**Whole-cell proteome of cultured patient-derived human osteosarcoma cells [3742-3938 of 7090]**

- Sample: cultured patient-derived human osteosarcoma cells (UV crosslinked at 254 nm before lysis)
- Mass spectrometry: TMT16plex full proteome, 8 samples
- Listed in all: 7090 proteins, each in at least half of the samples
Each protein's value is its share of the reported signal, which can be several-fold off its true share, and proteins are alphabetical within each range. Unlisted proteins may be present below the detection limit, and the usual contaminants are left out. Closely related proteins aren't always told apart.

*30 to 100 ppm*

| Gene | Protein name |
| --- | --- |
| A0A087WY67 | Glutathione S-transferase theta-2 |
| A0A087WZ62 | Mannosyltransferase |
| AAAS | Aladin |
| ACBD5 | Acyl-CoA-binding domain-containing protein 5 |
| ACBD6 | Acyl-CoA-binding domain-containing protein 6 |
| ACP2 | Lysosomal acid phosphatase |
| ACSF3 | Malonate--CoA ligase ACSF3, mitochondrial |
| ADA | Adenosine deaminase |
| ADO | 2-aminoethanethiol dioxygenase |
| AKAP10 | A-kinase anchor protein 10, mitochondrial |
| AKAP11 | A-kinase anchor protein 11 |
| ALPL | Alkaline phosphatase, tissue-nonspecific isozyme |
| APIP | Methylthioribulose-1-phosphate dehydratase |
| ARHGAP10 | Rho GTPase-activating protein 10 |
| ARID1B | AT-rich interactive domain-containing protein 1B |
| ATG2B | Autophagy-related protein 2 homolog B |
| ATG4B | Cysteine protease ATG4B |
| ATG5 | Autophagy protein 5 |
| ATL1 | Atlastin-1 |
| ATP5L | ATP synthase subunit g, mitochondrial |
| AURKB | Aurora kinase B |
| BAZ2A | Bromodomain adjacent to zinc finger domain protein 2A |
| CALCOCO2 | Calcium-binding and coiled-coil domain-containing protein 2 |
| CAPN5 | Calpain-5 |
| CASP8 | Caspase-8 |
| CCDC58 | Coiled-coil domain-containing protein 58 |
| CCDC80 | Coiled-coil domain-containing protein 80 |
| CDC20 | Cell division cycle protein 20 homolog |
| CDC42EP1 | Cdc42 effector protein 1 |
| CENPB | Major centromere autoantigen B |
| CFAP36 | Cilia- and flagella-associated protein 36 |
| CHPF | Chondroitin sulfate synthase 2 |
| CLSPN | Claspin |
| COL11A2 | Collagen alpha-2(XI) chain |
| COQ5 | 2-methoxy-6-polyprenyl-1,4-benzoquinol methylase, mitochondrial |
| COQ9 | Ubiquinone biosynthesis protein COQ9, mitochondrial |
| CPVL | Probable serine carboxypeptidase CPVL |
| CRABP2 | Cellular retinoic acid-binding protein 2 |
| CRIPT | Cysteine-rich PDZ-binding protein |
| CTDP1 | RNA polymerase II subunit A C-terminal domain phosphatase |
| CTSL | Procathepsin L |
| CXXC1 | CXXC finger 1 (PHD domain), isoform CRA_c |
| DDB2 | DNA damage-binding protein 2 |
| DDX11 | ATP-dependent DNA helicase DDX11 |
| DDX3Y | ATP-dependent RNA helicase DDX3Y |
| DEGS1 | Sphingolipid delta(4)-desaturase DES1 |
| DNAH5 | Dynein axonemal heavy chain 5 |
| DPH5 | Diphthine methyl ester synthase |
| EHD3 | EH domain-containing protein 3 |
| EHMT1 | Histone-lysine N-methyltransferase EHMT1 |
| ELMOD2 | ELMO domain-containing protein 2 |
| EMC4 | ER membrane protein complex subunit 4 |
| ERAL1 | GTPase Era, mitochondrial |
| ERMP1 | Endoplasmic reticulum metallopeptidase 1 |
| ETS1 | Protein C-ets-1 |
| EXD2 | Exonuclease 3'-5' domain-containing protein 2 |
| EXOSC5 | Exosome complex component RRP46 |
| FAM120C | Constitutive coactivator of PPAR-gamma-like protein 2 |
| FCHO2 | F-BAR domain only protein 2 |
| FHIP2A | FHF complex subunit HOOK interacting protein 2A |
| FRMD6 | FERM domain-containing protein 6 |
| GALM | Galactose mutarotase |
| GFM2 | Ribosome-releasing factor 2, mitochondrial |
| GLT8D1 | Glycosyltransferase 8 domain-containing protein 1 |
| GNG5 | Guanine nucleotide-binding protein G(I)/G(S)/G(O) subunit gamma-5 |
| GRK2 | Beta-adrenergic receptor kinase 1 |
| GSK3B | Glycogen synthase kinase-3 beta |
| GSTZ1 | Glutathione transferase zeta 1 (Maleylacetoacetate isomerase), isoform CRA_c |
| GZF1 | GDNF-inducible zinc finger protein 1 |
| HACD2 | Very-long-chain (3R)-3-hydroxyacyl-CoA dehydratase 2 |
| HINT1 | Adenosine 5'-monophosphoramidase HINT1 |
| HSCB | Iron-sulfur cluster co-chaperone protein HscB |
| IFIT5 | Interferon-induced protein with tetratricopeptide repeats 5 |
| IFT27 | Intraflagellar transport protein 27 homolog |
| IFT74 | Intraflagellar transport protein 74 homolog |
| ITGA11 | Integrin alpha-11 |
| IVNS1ABP | Influenza virus NS1A-binding protein |
| JUNB | Transcription factor JunB |
| KANK1 | KN motif and ankyrin repeat domain-containing protein 1 |
| KAT7 | Histone acetyltransferase KAT7 |
| KAT8 | Histone acetyltransferase KAT8 |
| KIAA2013 | Uncharacterized protein KIAA2013 |
| KIF22 | Kinesin-like protein |
| KLC4 | Kinesin light chain 4 |
| KNL1 | Outer kinetochore KNL1 complex subunit KNL1 |
| KYAT1 | Cysteine conjugate-beta lyase cytoplasmic (Glutamine transaminase K, kyneurenine aminotransferase), isoform CRA_b |
| LAMP2 | Lysosome-associated membrane glycoprotein 2 |
| LANCL2 | LanC-like protein 2 |
| MALT1 | Mucosa-associated lymphoid tissue lymphoma translocation protein 1 |
| MARCKSL1 | MARCKS-related protein |
| MCM3AP | Germinal-center associated nuclear protein |
| MEAF6 | Chromatin modification-related protein MEAF6 |
| MED15 | Mediator of RNA polymerase II transcription subunit 15 |
| MELK | Maternal embryonic leucine zipper kinase |
| MEN1 | Menin |
| MORC2 | ATPase MORC2 |
| MORF4L1 | Mortality factor 4-like protein 1 |
| MRPS28 | Small ribosomal subunit protein bS1m |
| MSRA | Mitochondrial peptide methionine sulfoxide reductase |
| MTMR1 | Myotubularin-related protein 1 |
| MTMR12 | Myotubularin-related protein 12 |
| NDUFA11 | NADH dehydrogenase [ubiquinone] 1 alpha subcomplex subunit 11 |
| NDUFAF7 | Protein arginine methyltransferase NDUFAF7, mitochondrial |
| NDUFV2 | NADH dehydrogenase [ubiquinone] flavoprotein 2, mitochondrial |
| NECTIN2 | Nectin-2 |
| NEDD8-MDP1 | Protein NEDD8-MDP1 |
| NIT1 | Deaminated glutathione amidase |
| NSA2 | Ribosome biogenesis protein NSA2 homolog |
| NSRP1 | Nuclear speckle splicing regulatory protein 1 |
| NTMT1 | N-terminal Xaa-Pro-Lys N-methyltransferase 1 |
| NUP42 | Nucleoporin NUP42 |
| OAS3 | 2'-5'-oligoadenylate synthase 3 |
| OTULIN | Ubiquitin thioesterase otulin |
| PARP14 | Protein mono-ADP-ribosyltransferase PARP14 |
| PCCB | Propionyl-CoA carboxylase beta chain, mitochondrial |
| PHKA2 | Phosphorylase b kinase regulatory subunit alpha, liver isoform |
| PIKFYVE | 1-phosphatidylinositol 3-phosphate 5-kinase |
| PLIN2 | Perilipin-2 |
| PNPO | Pyridoxine-5'-phosphate oxidase |
| POLG2 | DNA polymerase subunit gamma-2 |
| POLR2H | DNA-directed RNA polymerases I, II, and III subunit RPABC3 |
| POLR3F | DNA-directed RNA polymerase III subunit RPC6 |
| PPP2R4 | Serine/threonine-protein phosphatase 2A activator |
| PRKACB | cAMP-dependent protein kinase catalytic subunit beta |
| PRPS2 | Ribose-phosphate pyrophosphokinase 2 |
| PRRX1 | Paired mesoderm homeobox protein 1 |
| PSME3IP1 | PSME3-interacting protein |
| PTPN2 | Tyrosine-protein phosphatase non-receptor type 2 |
| PTPRA | Receptor-type tyrosine-protein phosphatase alpha |
| PTPRK | Receptor-type tyrosine-protein phosphatase kappa |
| RAB35 | Ras-related protein Rab-35 |
| RALB | Ras-related protein Ral-B |
| RAMAC | RNA guanine-N7 methyltransferase activating subunit |
| RASSF8 | Ras association domain-containing protein 8 |
| RBX1 | E3 ubiquitin-protein ligase RBX1 |
| RFTN1 | Raftlin |
| RIOX2 | Ribosomal oxygenase 2 |
| RLIG1 | RNA ligase 1 |
| RPS6KA5 | Ribosomal protein S6 kinase |
| RRAGC | Ras-related GTP-binding protein C |
| RWDD2B | RWD domain-containing protein 2B |
| RWDD4 | RWD domain containing 4A |
| SCUBE3 | Signal peptide, CUB and EGF-like domain-containing protein 3 |
| SDC4 | Syndecan-4 |
| SDSL | Serine dehydratase-like |
| SEC14L1 | SEC14-like protein 1 |
| SEC14L2 | SEC14-like 2 (S. cerevisiae), isoform CRA_c |
| SELENBP1 | Methanethiol oxidase |
| SLC25A6 | ADP/ATP translocase 3 |
| SLC33A1 | Acetyl-coenzyme A transporter 1 |
| SMAD4 | Mothers against decapentaplegic homolog |
| SMYD3 | Histone-lysine N-methyltransferase SMYD3 |
| SORBS1 | Sorbin and SH3 domain-containing protein 1 |
| SPCS3 | Signal peptidase complex subunit 3 |
| SREK1 | Splicing regulatory glutamine/lysine-rich protein 1 |
| STX8 | Syntaxin-8 |
| SUSD5 | Sushi domain-containing protein 5 |
| SYAP1 | Synapse-associated protein 1 |
| TACC2 | Transforming acidic coiled-coil-containing protein 2 |
| TBCEL | Tubulin-specific chaperone cofactor E-like protein |
| TCEAL3 | Transcription elongation factor A protein-like 3 |
| TIAL1 | Nucleolysin TIAR |
| TIMMDC1 | Complex I assembly factor TIMMDC1, mitochondrial |
| TK1 | Thymidine kinase, cytosolic |
| TM9SF4 | Transmembrane 9 superfamily member |
| TMED7 | Transmembrane emp24 domain-containing protein 7 |
| TMEM126A | Transmembrane protein 126A |
| TMEM181 | Transmembrane protein 181 |
| TMEM209 | Transmembrane protein 209 |
| TMSB4X | Thymosin beta-4 |
| TOLLIP | Toll-interacting protein |
| TOR1A | Torsin-1A |
| TRADD | Tumor necrosis factor receptor type 1-associated DEATH domain protein |
| TRAM1 | Translocating chain-associated membrane protein 1 |
| TRAPPC3 | Trafficking protein particle complex subunit 3 |
| TRHDE | Thyrotropin-releasing hormone-degrading ectoenzyme |
| TRIM47 | E3 ubiquitin-protein ligase TRIM47 |
| TRIM56 | E3 ubiquitin-protein ligase TRIM56 |
| TSC2 | Tuberin |
| TTC13 | Tetratricopeptide repeat protein 13 |
| TTC5 | Tetratricopeptide repeat protein 5 |
| TTF2 | Transcription termination factor 2 |
| TTI2 | TELO2-interacting protein 2 |
| TUFT1 | Tuftelin |
| UBE2A | Ubiquitin-conjugating enzyme E2 A |
| UBE2D1 | Ubiquitin-conjugating enzyme E2 D1 |
| UBE2T | Ubiquitin-conjugating enzyme E2 T |
| URB2 | Unhealthy ribosome biogenesis protein 2 homolog |
| USE1 | Vesicle transport protein USE1 |
| WASL | Actin nucleation-promoting factor WASL |
| WDR13 | WD repeat-containing protein 13 |
| WDR41 | WD repeat-containing protein 41 |
| WFS1 | Wolframin |
| WIPI2 | WD repeat domain phosphoinositide-interacting protein 2 |
| YTHDF1 | YTH domain-containing family protein 1 |
| ZBTB21 | Zinc finger and BTB domain-containing protein 21 |
| ZC3H4 | Zinc finger CCCH domain-containing protein 4 |